== Tyr-Asp ==

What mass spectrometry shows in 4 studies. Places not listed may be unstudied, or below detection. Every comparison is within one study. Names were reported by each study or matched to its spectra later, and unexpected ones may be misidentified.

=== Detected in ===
  jejunum lumen (Homo sapiens)	1 study
  intestinal lumen (Homo sapiens)	1 study
  stool (Homo sapiens)	1 study
  A549 cells (Homo sapiens)	1 study
  A549 cells (Homo sapiens with Rickettsia parkeri)	1 study
  cecal contents (Mus musculus)	1 study
  cecal contents (Mus musculus with Eggerthella lenta)	1 study
  large intestine contents (Mus musculus)	1 study
  large intestine contents (Mus musculus with Eggerthella lenta)	1 study
  small intestine contents (Mus musculus)	1 study
  small intestine contents (Mus musculus with Eggerthella lenta)	1 study